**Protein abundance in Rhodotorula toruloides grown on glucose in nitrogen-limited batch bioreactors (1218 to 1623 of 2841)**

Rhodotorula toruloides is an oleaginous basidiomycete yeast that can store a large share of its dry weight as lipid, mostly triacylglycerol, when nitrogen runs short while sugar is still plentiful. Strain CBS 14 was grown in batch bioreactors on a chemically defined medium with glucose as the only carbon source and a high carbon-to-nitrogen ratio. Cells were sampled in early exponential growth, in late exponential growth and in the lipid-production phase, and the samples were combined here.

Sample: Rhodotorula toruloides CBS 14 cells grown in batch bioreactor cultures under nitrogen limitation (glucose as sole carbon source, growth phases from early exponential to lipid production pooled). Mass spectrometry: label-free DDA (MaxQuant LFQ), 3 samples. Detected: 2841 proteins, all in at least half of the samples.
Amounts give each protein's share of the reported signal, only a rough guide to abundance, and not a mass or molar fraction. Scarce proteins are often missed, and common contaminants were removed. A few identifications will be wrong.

Rank,Symbol,Protein name,Abundance (ppm)
1218,RHTO_01558,Phosphate transporter,73
1219,RHTO_04389,signal-recognition-particle GTPase,73
1220,RHTO_02135,Histone-binding protein,73
1221,RHTO_05252,Maintenance of telomere capping protein 1,73
1222,RHTO_02472,Sm protein F,72
1223,RHTO_06704,60S ribosomal protein mitochondrial,72
1224,RHTO_03589,Transcription factor Mbp1,72
1225,RHTO_00042,Ankyrin repeat protein,71
1226,RHTO_03414,Protein of caleosin family,71
1227,RHTO_07241,U3 small nucleolar RNA-associated protein 5,71
1228,RHTO_01796,"ATP-binding cassette, sub-family F, member 3",71
1229,RHTO_01148,Chitin synthase,71
1230,RHTO_02709,C-8 sterol isomerase,71
1231,RHTO_03657,Very-long-chain (3R)-3-hydroxyacyl-CoA dehydratase,71
1232,RHTO_01775,Glutamyl-trna synthetase,71
1233,RHTO_04663,Phosphatase activator,71
1234,RHTO_08148,NADH dehydrogenase [ubiquinone] 1 beta subcomplex subunit 2,71
1235,RHTO_00735,Nuclear pore complex protein Nup98-Nup96,71
1236,RHTO_03227,Methionine aminopeptidase,70
1237,RHTO_01716,Bifunctional dihydroflavonol 4-reductase/flavanone 4-reductase,70
1238,RHTO_00629,Glucose repression regulatory protein TUP1,70
1239,RHTO_06276,ATP synthase mitochondrial F1 complex assembly factor 1,70
1240,RHTO_06909,Proteophosphoglycan 5,70
1241,RHTO_04292,U1 small nuclear ribonucleoprotein 70 kDa,69
1242,RHTO_06073,DUF1014-domain-containing protein,69
1243,RHTO_03925,Cytoplasm protein,69
1244,RHTO_05958,very-long-chain enoyl-CoA reductase,69
1245,RHTO_01533,"Two-component system, chemotaxis family, sensor kinase Cph1",69
1246,RHTO_01067,uracil phosphoribosyltransferase,69
1247,RHTO_04781,D-lactate dehydratase,69
1248,RHTO_04494,non-specific serine/threonine protein kinase,68
1249,RHTO_03426,Pantoate--beta-alanine ligase,68
1250,RHTO_05129,Thiamine-phosphate diphosphorylase / hydroxyethylthiazole kinase,68
1251,RHTO_06633,Ribosomal large subunit assembly and maintenance-related protein,68
1252,RHTO_00723,Succinate dehydrogenase [ubiquinone] cytochrome b small subunit,68
1253,RHTO_02212,S-adenosylmethionine-dependent methyltransferase,68
1254,RHTO_05732,Beta-flanking protein,68
1255,RHTO_08164,Putative membrane permease,68
1256,RHTO_04791,Carboxymethylenebutenolidase,68
1257,RHTO_06045,Splicing factor U2AF 35 kDa subunit,68
1258,RHTO_05033,Sucrase/ferredoxin-like family protein,67
1259,RHTO_02367,Trans-aconitate 3-methyltransferase,67
1260,RHTO_04962,Prefoldin subunit 5,67
1261,RHTO_05663,Signal sequence binding protein,67
1262,RHTO_06720,Methyltransferase type 11,67
1263,RHTO_03734,U6 snRNA-associated Sm-like protein LSm7,67
1264,RHTO_05126,Uncharacterized protein,67
1265,RHTO_07234,Phytanoyl-CoA dioxygenase family protein,67
1266,RHTO_02657,Elongation of fatty acids protein,67
1267,RHTO_00410,50S ribosomal protein l15,67
1268,RHTO_05286,Mitochondrial import inner membrane translocase subunit TIM50,67
1269,RHTO_07273,"DnaJ homolog 1, mitochondrial",67
1270,RHTO_04192,Terpene cyclase/mutase family member,66
1271,RHTO_01090,"Oxidoreductase,Oxoglutarate/iron-dependent oxygenase family",66
1272,RHTO_05269,Prefoldin subunit 2,66
1273,RHTO_00242,Ribosomal protein L9 family protein,66
1274,RHTO_02949,"Cell cycle control protein, Cwf22",66
1275,RHTO_01389,"Lipase, class 3",66
1276,RHTO_03175,Microsomal glutathione S-transferase 3,66
1277,RHTO_03981,RanBP1 domain containing protein,66
1278,RHTO_00442,Peroxisomal biogenesis factor 19,66
1279,RHTO_00172,Mitochondrial phosphate carrier protein,66
1280,RHTO_00084,Integral membrane protein,66
1281,RHTO_02144,Small ribosomal subunit protein uS5m,66
1282,RHTO_06084,Uncharacterized protein,66
1283,RHTO_05997,purine-nucleoside phosphorylase,66
1284,RHTO_08010,Cardiolipin synthase,66
1285,RHTO_08155,Ribonuclease III,66
1286,RHTO_01470,Peroxisomal dehydratase,65
1287,RHTO_05579,D-arabinose 1-dehydrogenase,65
1288,RHTO_04716,NAD-dependent epimerase/dehydratase,65
1289,RHTO_06843,Nicotinate phosphoribosyltransferase,65
1290,RHTO_05658,Ankyrin repeat containing protein,65
1291,RHTO_06608,NADH-ubiquinone oxidoreductase subunit,65
1292,RHTO_05242,Ribosome recycling factor,65
1293,RHTO_02401,Rho GDP-dissociation inhibitor,65
1294,RHTO_03826,Oxoglutarate/iron-dependent oxygenase,65
1295,RHTO_03594,"Short/branched chain specific acyl-CoA dehydrogenase, mitochondrial",65
1296,RHTO_00108,"Mitochondrial outer membrane protein, MIM1/TOM13",64
1297,RHTO_03740,60S ribosomal protein,64
1298,RHTO_04002,Actin cytoskeleton-regulatory complex protein PAN1,64
1299,RHTO_04246,Short-chain dehydrogenase/reductase SDR family protein,64
1300,RHTO_05016,"Microtubule-associated protein, RP/EB family",64
1301,RHTO_00230,Large ribosomal subunit protein bL27m,64
1302,RHTO_01459,malate synthase,64
1303,RHTO_02946,E3 ubiquitin-protein ligase,63
1304,RHTO_05220,Glutathione S-transferase,63
1305,RHTO_04143,Nuclear pore complex protein,63
1306,RHTO_04748,NADP-dependent leukotriene B4 12-hydroxydehydrogenase,63
1307,RHTO_01636,Autophagy-related protein 3,63
1308,RHTO_01490,"D-xylose 1-dehydrogenase (NADP(+), D-xylono-1,5-lactone-forming)",63
1309,RHTO_04042,U6 snRNA-associated Sm-like protein LSm6,63
1310,RHTO_07856,DIS3-like exonuclease 2,63
1311,RHTO_03607,U1 small nuclear ribonucleoprotein A,63
1312,RHTO_07640,Large ribosomal subunit protein uL29m,62
1313,RHTO_01864,Pre-mRNA-splicing factor SYF1,62
1314,RHTO_04201,"Monothiol glutaredoxin-5, mitochondrial",62
1315,RHTO_00109,Mitochondrial import inner membrane translocase subunit TIM14,62
1316,RHTO_00128,Ribosome biogenesis regulatory protein,62
1317,RHTO_07829,Protein of DUF1682 family,62
1318,RHTO_02571,Chromatin modification-related protein EAF3,62
1319,RHTO_01030,U1 snRNP-associated protein Usp102,62
1320,RHTO_05841,60S ribosomal export protein NMD3,62
1321,RHTO_03521,Glutamate-rich WD repeat-containing protein 1,62
1322,RHTO_00957,Ubiquitin carboxyl-terminal hydrolase 10,62
1323,RHTO_03511,Alpha/beta hydrolase fold protein,62
1324,RHTO_04118,VHS domain containing protein,62
1325,RHTO_04459,Methylthioribose-1-phosphate isomerase,61
1326,RHTO_03764,Adenosylmethionine-8-amino-7-oxononanoate aminotransferase,61
1327,RHTO_04099,Acyl-protein thioesterase 1,61
1328,RHTO_00485,Centrin 3,61
1329,RHTO_03913,"Monoglyceride lipase, YJU3-like protein",61
1330,RHTO_00665,"CMP/dCMP deaminase, zinc-binding domain containing protein",61
1331,ERB1,Ribosome biogenesis protein ERB1,61
1332,RHTO_07513,"Osomolarity two-component system, phosphorelay intermediate protein YPD1",61
1333,RHTO_03036,Conserved oligomeric Golgi complex subunit 1,61
1334,RHTO_06718,1-acyl-sn-glycerol-3-phosphate acyltransferase,61
1335,RHTO_07550,Gluconate 5-dehydrogenase,61
1336,RHTO_07903,Golgi phosphoprotein 3 family protein,61
1337,RHTO_04708,Iron-containing alcohol dehydrogenase,61
1338,RHTO_06272,Mitochondrial import inner membrane translocase subunit TIM17,61
1339,RHTO_00116,Large ribosomal subunit protein uL2m,60
1340,RHTO_01523,Ribosome biogenesis protein Sqt1,60
1341,RHTO_01708,Thioredoxin h,60
1342,RHTO_01903,Carnitine O-acetyltransferase,60
1343,RHTO_00404,CCR4-NOT transcriptional complex subunit CAF120,60
1344,RHTO_07355,COP9 signalosome complex subunit 6,60
1345,RHTO_07176,Chitin synthase export chaperone,60
1346,RHTO_05123,Small subunit ribosomal protein S7,60
1347,RHTO_07434,HAM1-like N-terminal domain-containing protein,60
1348,RHTO_03435,Preprotein translocase subunit YidC,60
1349,LSM8,LSM2-LSM8 complex subunit LSM8,60
1350,RHTO_03005,Replication factor C subunit 2,60
1351,RHTO_03219,Nascent polypeptide-associated complex subunit alpha-like UBA domain-containing protein,59
1352,RHTO_03735,Dolichyl-diphosphooligosaccharide--protein glycosyltransferase subunit WBP1,59
1353,RHTO_03892,Serine/threonine-protein kinase CBK1,59
1354,RHTO_04656,Serine/threonine protein kinase,59
1355,RHTO_00034,Alpha-ketoglutarate dependent xanthine dioxygenase,59
1356,RHTO_01942,Armadillo-type fold domain containing protein,59
1357,RHTO_01260,Protein of UPF0121 family,59
1358,RHTO_05386,Protein phosphatase,59
1359,RHTO_07402,"WASH complex, F-actin capping protein, alpha subunit",59
1360,RHTO_02573,Peptidyl-prolyl cis-trans isomerase,59
1361,RHTO_06833,"Cytochrome P450, family 3, subfamily A",59
1362,RHTO_06553,Actin-related protein 2/3 complex subunit 3,58
1363,RHTO_06490,Carboxylesterase type B,58
1364,RHTO_06004,Threonine dehydratase,58
1365,RHTO_08119,Chromatin structure-remodeling complex subunit RSC8,58
1366,RHTO_03471,RNA processing-related mitochondrial RNA degradation,58
1367,RHTO_01340,Uncharacterized protein,58
1368,RHTO_07593,Uncharacterized protein,58
1369,RHTO_08029,NifU-like protein,58
1370,RHTO_01300,Calcineurin subunit B,58
1371,RHTO_06018,sphinganine-1-phosphate aldolase,58
1372,RHTO_01093,Mitochondrial import inner membrane translocase subunit,58
1373,RHTO_06257,Pre-mRNA-splicing factor CEF1,58
1374,RHTO_04012,Mitochondrial outer membrane protein,58
1375,RHTO_04032,Phenazine biosynthesis PhzC/PhzF family protein,58
1376,RHTO_03509,Replication factor C subunit 4,58
1377,RHTO_05547,"DNA-directed RNA polymerases I, II, and III subunit RPABC3",57
1378,RHTO_07308,Aldose 1-epimerase,57
1379,RHTO_05506,S-adenosylmethionine decarboxylase,57
1380,RHTO_00453,Ribosomal biogenesis protein Gar2,57
1381,RHTO_01833,Uncharacterized protein,57
1382,RHTO_01240,50S ribosomal protein l13,57
1383,RHTO_01731,Nuclear pore complex protein Nup85,57
1384,RHTO_01379,DNA mismatch repair protein MSH2,57
1385,RHTO_02923,Small ribosomal subunit protein mS33,57
1386,RHTO_06123,"Endothelin-converting enzyme, metalloendopeptidase",57
1387,RHTO_00112,Formamidase,57
1388,RHTO_07265,Haloacid dehalogenase-like hydrolase domain containing protein,57
1389,RHTO_00414,D-lactate dehydratase,57
1390,RHTO_07997,Nucleobase transmembrane transporter,57
1391,RHTO_04673,"Differentiation regulator, Nrd1",57
1392,RHTO_07233,Replication factor C subunit 3,56
1393,RHTO_03604,Protein transport protein SEC61 subunit gamma,56
1394,RHTO_00935,5'-3' exoribonuclease,56
1395,RHTO_06757,Hsp90 chaperone protein kinase-targeting subunit,56
1396,RHTO_03467,"DUF985 and Cupin, RmlC-type domain protein",56
1397,RHTO_06913,Electron transfer flavoprotein-ubiquinone oxidoreductase,56
1398,RHTO_00624,methionyl-tRNA formyltransferase,56
1399,RHTO_01414,Small ubiquitin-related modifier,56
1400,RHTO_07127,Glyoxylate pathway regulator,56
1401,RHTO_03853,"Acyl-CoA-binding protein, ACBP",56
1402,RHTO_02896,Nuclear pore complex protein Nup133,56
1403,RHTO_03086,Macro domain containing protein,56
1404,RHTO_05268,SigF-like NTF2-like domain-containing protein,56
1405,RHTO_06342,54S ribosomal protein l16,55
1406,RHTO_00660,Ubiquitin family protein,55
1407,RHTO_05280,"1,3-beta-glucan synthase",55
1408,RHTO_01518,D-isomer specific 2-hydroxyacid dehydrogenase,55
1409,RHTO_07187,"20S proteasome subunit,threonine-type endopeptidase",55
1410,RHTO_06661,PRA1 family protein,55
1411,RHTO_01044,"Mitochondrial outer membrane translocase complex, subunit Tom5",55
1412,RHTO_01718,Phosphatidate cytidylyltransferase,55
1413,RHTO_03377,Prolactin regulatory element-binding protein,54
1414,RHTO_07240,histone deacetylase,54
1415,RHTO_06426,"Phosphatidate cytidylyltransferase, mitochondrial",54
1416,RHTO_04590,DUF2235 family protein,54
1417,RHTO_07564,Translin,54
1418,RHTO_02524,Protein of ketopantoate reductase family,54
1419,RHTO_02652,Transcriptional activator SPT7,54
1420,RHTO_03599,Nucleolar essential protein 1,54
1421,RHTO_04848,XPG I-region protein,54
1422,RHTO_07929,Cytoplasm protein,54
1423,RHTO_03213,Translation initiation factor eIF2B subunit alpha,54
1424,RHTO_06575,NmrA-like domain containing protein,54
1425,RHTO_06405,Galactose-1-phosphate uridylyltransferase,54
1426,RHTO_06491,"Protein of cation efflux protein family, zinc transporter",53
1427,RHTO_03309,Small ribosomal subunit protein mS41,53
1428,RHTO_03039,Nucleus protein,53
1429,RHTO_08032,Proline dehydrogenase,53
1430,RHTO_02963,Thioredoxin,53
1431,RHTO_04574,Dynein light chain,53
1432,RHTO_00806,Aspartyl-tRNA synthetase,53
1433,RHTO_00483,Phosphopantothenate-cysteine ligase,53
1434,RHTO_00274,Thiopurine S-methyltransferase,53
1435,RHTO_06542,Phosphoadenosine phosphosulfate reductase,53
1436,RHTO_05451,COPII-coated vesicle membrane protein,53
1437,RHTO_06754,Uncharacterized protein,53
1438,RHTO_00814,Tubulin-folding cofactor b,53
1439,RHTO_03154,Phospho-2-dehydro-3-deoxyheptonate aldolase,52
1440,RHTO_07268,mRNA 3'-end-processing protein RNA14,52
1441,RHTO_01620,Mannose-p-dolichol utilization defect 1 protein,52
1442,RHTO_07380,Uncharacterized protein,52
1443,RHTO_06738,Acyl-CoA dehydrogenase,52
1444,RHTO_04100,Mitochondrial ribosomal protein subunit L20-domain containing protein,52
1445,RHTO_01572,Protein of taurine catabolism dioxygenase TauD/TfdA family,52
1446,RHTO_01698,Ribosomal lysine N-methyltransferase 4,52
1447,cyn1,Cyanate hydratase,52
1448,LSM4,LSM complex subunit LSM4,52
1449,RHTO_07525,DUF250 domain containing membrane protein,51
1450,RHTO_01540,Ras GTPase-activating protein,51
1451,RHTO_07627,protein kinase C,51
1452,RHTO_00349,Oxaloacetate carrier,51
1453,RHTO_01248,Proteasome activator subunit 4,51
1454,RHTO_01976,Shr3 amino acid permease chaperone family protein,51
1455,RHTO_04181,Sorting nexin-41,51
1456,RHTO_04302,Dephospho-CoA kinase,50
1457,RHTO_01344,Amino acid transmembrane transporter,50
1458,RHTO_05582,beta-glucosidase,50
1459,RHTO_02648,Indigoidine synthase A family protein,50
1460,RHTO_04611,Translation initiation factor eIF-4E,50
1461,RHTO_03064,Cell wall biogenesis protein,50
1462,RHTO_00389,Uncharacterized protein,50
1463,RHTO_03799,Acetyltransferase GNAT family,50
1464,RHTO_06451,Proteophosphoglycan ppg4,50
1465,RHTO_06838,Ras-related protein Rab-4B,50
1466,RHTO_00179,UPF0047 family protein,50
1467,RHTO_00595,RNA helicase,50
1468,RHTO_01249,vesicle-fusing ATPase,50
1469,RHTO_02781,Polyadenylate-binding protein 2,50
1470,RHTO_00270,Kinase-related protein,50
1471,RHTO_01548,MFS phosphate transporter,50
1472,RHTO_05230,Pre-mRNA-splicing factor PRP46,49
1473,RHTO_01370,Catalase,49
1474,RHTO_07082,NAD dependent oxidoreductase,49
1475,RHTO_07087,LEM3/CDC50 family protein,49
1476,RHTO_00336,Uncharacterized protein,49
1477,RHTO_00196,Nucleotide exchange factor SIL1,49
1478,RHTO_03226,Methionine aminopeptidase,49
1479,RHTO_01766,Phosphoglucomutase,49
1480,RHTO_06360,Oxysterol-binding protein,49
1481,RHTO_07037,"ABC-2 type transporter, pleiotropic drug resistance",49
1482,RHTO_01203,Metacaspase CasA,49
1483,RHTO_07495,Nuclear pore complex protein Nup98-Nup96,49
1484,RHTO_00849,CCR4-Not complex 3'-5'-exoribonuclease subunit Ccr4,49
1485,RHTO_05379,DUF952 domain protein,49
1486,RHTO_04377,Transcription initiation factor TFIID subunit 5,49
1487,RHTO_03399,phosphatidylserine decarboxylase,49
1488,RHTO_07558,Nucleobase transmembrane transporter,48
1489,RHTO_06450,Translation machinery-associated protein 20,48
1490,RHTO_05867,Uncharacterized protein,48
1491,PSD1,"Phosphatidylserine decarboxylase proenzyme 1, mitochondrial",48
1492,RHTO_05708,Cytidine deaminase,48
1493,RHTO_04835,NAD(+) diphosphatase,48
1494,RHTO_07449,GTP cyclohydrolase II,48
1495,RHTO_05400,Proteasome assembly chaperone 2,48
1496,RHTO_07356,Nucleoporin NSP1,48
1497,RHTO_02952,5-oxoprolinase,48
1498,RHTO_01714,"Long-chain fatty alcohol oxidase, FAO1",48
1499,RHTO_04520,Ras-related protein Rab-18,48
1500,RHTO_04852,Peptide hydrolase,48
1501,RHTO_03541,Nuclear protein localization protein 4,48
1502,RHTO_04361,Mitochondrial K+-H+ exchange-related-domain containing protein,48
1503,RHTO_02274,RNA polymerase-associated protein RTF1,48
1504,RHTO_01230,Short-chain dehydrogenase/reductase SDR family protein,48
1505,RHTO_02351,mitogen-activated protein kinase kinase,47
1506,RHTO_05026,Acyltransferase domain-containing protein,47
1507,RHTO_03701,Glutamate decarboxylase,47
1508,RHTO_05325,Vacuolar-sorting protein SNF7,47
1509,RHTO_05435,Mitochondrial import inner membrane translocase subunit TIM16,47
1510,RHTO_01250,DNA repair protein rad8,47
1511,RHTO_05148,Phosphatidylglycerol/phosphatidylinositol transfer protein,47
1512,RHTO_05769,Phospholipase D1,47
1513,RHTO_04072,RNA helicase,47
1514,RHTO_04876,Glucosamine 6-phosphate N-acetyltransferase,47
1515,RHTO_07007,"Capsular associated protein, glycosyltransferase family 90 protein",47
1516,RHTO_05991,RNA helicase,47
1517,RHTO_07321,"MFS transporter, siderophore-iron transporter",47
1518,RHTO_02962,ATP-dependent metalloendopeptidase,47
1519,RHTO_04751,"Protein of integral membrane protein, Mpv17/PMP23 family",47
1520,RHTO_00088,Nucleoporin NUP188,47
1521,RHTO_02003,Alpha/beta hydrolase,46
1522,RHTO_00504,Nitrogen assimilation transcription factor,46
1523,RHTO_04626,DNA replication factor A subunit Ssb3,46
1524,RHTO_04135,Arylacetamide deacetylase-like 2,46
1525,RHTO_01391,Salivary gland secretion 1,46
1526,RHTO_06779,Kelch repeat containing protein,46
1527,RHTO_01536,"Solute carrier family 30 (Zinc transporter), member 1",46
1528,RHTO_03332,DNA-directed RNA polymerase I subunit RPA49,46
1529,RHTO_03982,Proteophosphoglycan ppg4,45
1530,RHTO_01066,Guanine nucleotide binding protein beta subunit 2,45
1531,RHTO_00761,Proteophosphoglycan ppg4,45
1532,RHTO_02969,Short-chain dehydrogenase/reductase SDR family protein,45
1533,RHTO_04212,NmrA family transcriptional regulator,45
1534,RHTO_02731,Cohesin complex subunit SA-1/2,45
1535,RHTO_03680,Amidohydrolase family protein,45
1536,RHTO_00955,Ribosome biogenesis large subunit GTPase 1,45
1537,RHTO_03728,Defective in cullin neddylation protein,45
1538,RHTO_07344,Pre-mRNA-splicing factor ISY1,45
1539,RHTO_06340,Uncharacterized protein,45
1540,RHTO_03255,Two-component response regulator,45
1541,RHTO_05812,DNA polymerase epsilon subunit D,45
1542,RHTO_05966,Uncharacterized protein,45
1543,RHTO_00127,Cleavage stimulation factor subunit 2,45
1544,RHTO_06042,Formate dehydrogenase,45
1545,RHTO_06858,amidase,45
1546,RHTO_00994,"Zinc finger, CCCH-type protein",44
1547,RHTO_05237,Flavin containing amine oxidase,44
1548,RHTO_06085,Bulb-type lectin domain containing protein,44
1549,RHTO_04906,Endonuclease,44
1550,RHTO_02479,Coatomer subunit zeta,44
1551,RHTO_01086,Splicing factor 3A subunit 2,44
1552,RHTO_06407,TEA domain family protein,44
1553,RHTO_05811,DNA-directed RNA polymerases I and III subunit RPAC2,44
1554,RHTO_02920,Expansin family protein,44
1555,RHTO_05950,histone deacetylase,44
1556,RHTO_04670,Epsin domain protein,44
1557,RHTO_03012,RNA-binding protein Luc7-like 2,44
1558,RHTO_02582,Poly(A) polymerase,44
1559,RHTO_06582,Conserved oligomeric Golgi complex subunit 3,44
1560,RHTO_00355,Protein arginine N-methyltransferase,43
1561,RHTO_06853,ADP-ribosylation factor-like protein 1,43
1562,RHTO_07050,Omega-amidase,43
1563,RHTO_03080,Replication factor A2,43
1564,RHTO_05055,Putative methyltransferase c20orf7 mitochondrial,43
1565,RHTO_02236,Actin cytoskeleton-regulatory complex protein SLA1,43
1566,RHTO_07618,L-pipecolate oxidase,43
1567,RHTO_05192,Protein of heat shock protein DnaJ family,43
1568,RHTO_06233,Peptide alpha-N-acetyltransferase Nat2,43
1569,RHTO_01774,ATP-dependent rrna helicase rrp3,43
1570,RHTO_07628,Delta(24(24(1)))-sterol reductase,43
1571,RHTO_04701,Adenylate kinase isoenzyme 6 homolog,43
1572,RHTO_00012,Vesicle transport v-snare protein vti1,43
1573,RHTO_01743,Bax inhibitor family protein,43
1574,RHTO_06872,Microsomal epoxide hydrolase,43
1575,RHTO_06618,Amine oxidase,43
1576,RHTO_04690,dihydroorotase,43
1577,RHTO_05942,tRNA (Guanine-N7-)-methyltransferase subunit Trm82,42
1578,RHTO_00487,AGC/YANK protein kinase,42
1579,RHTO_02778,Glycylpeptide N-tetradecanoyltransferase,42
1580,RHTO_07522,Phytase,42
1581,RHTO_00182,Globin-sensor domain-containing protein,42
1582,RHTO_04043,Histone H3,42
1583,RHTO_02980,Ubiquitin carboxyl-terminal hydrolase,42
1584,RHTO_06293,DNA topoisomerase I,42
1585,RHTO_04023,Pre-mRNA-processing factor 17,42
1586,RHTO_06620,Protein-serine/threonine kinase,42
1587,RHTO_05128,Serine/threonine-protein phosphatase,42
1588,RHTO_02698,Aromatic-L-amino-acid decarboxylase,42
1589,RHTO_07095,Aliphatic nitrilase,42
1590,RHTO_01225,Phospholipid binding protein,42
1591,RHTO_05025,Isochorismatase-like domain containing protein,42
1592,RHTO_05342,"DNA-directed RNA polymerases I, II, and III subunit RPABC1",41
1593,RHTO_00382,KRR1 small subunit processome component,41
1594,RHTO_07054,Protein transport protein sec16,41
1595,RHTO_00532,Receptor-activated ca2+-permeable cation channel,41
1596,RHTO_01807,rRNA binding protein,41
1597,RHTO_02405,DUF1772-domain-containing protein,41
1598,RHTO_00765,Ferric-chelate reductase,41
1599,RHTO_02911,ATP synthase mitochondrial f1 complex assembly factor 2,41
1600,RHTO_00321,Mannosyltransferase,41
1601,RHTO_04812,Bis(5'-adenosyl)-triphosphatase,41
1602,RHTO_01440,Glutamate decarboxylase,41
1603,RHTO_02721,Mitochondrial protein,41
1604,RHTO_02581,Histone H1,41
1605,RHTO_01623,GTPase activating protein,41
1606,RHTO_05261,V-type proton ATPase subunit F,41
1607,RHTO_02404,N-acetyltransferase NAT13,41
1608,RHTO_00542,Short-chain dehydrogenase/reductase 3,40
1609,RHTO_05265,Myo-inositol 2-dehydrogenase,40
1610,RHTO_06388,Short-chain dehydrogenase/reductase SDR family protein,40
1611,RHTO_07976,Bet3 family protein,40
1612,RHTO_07588,Ubx domain containing protein,40
1613,RHTO_07828,COP9 signalosome complex subunit 4,40
1614,RHTO_07602,RING-type E3 ubiquitin transferase,40
1615,RHTO_04276,Pyridoxamine phosphate oxidase family protein,40
1616,RHTO_06009,Vacuolar sorting protein Vps3844 C-terminal domain-containing protein,40
1617,RHTO_07832,DNA replication licensing factor MCM5,40
1618,RHTO_03847,Zinc-binding alcohol dehydrogenase/oxidoreductase,40
1619,RHTO_06319,Beta-lactamase,40
1620,RHTO_04641,DUF250 domain containing membrane protein,40
1621,RHTO_03487,Structural maintenance of chromosomes protein,40
1622,RHTO_06932,deoxyhypusine synthase,40
1623,RHTO_04226,Actin cortical patch component Lsb4,40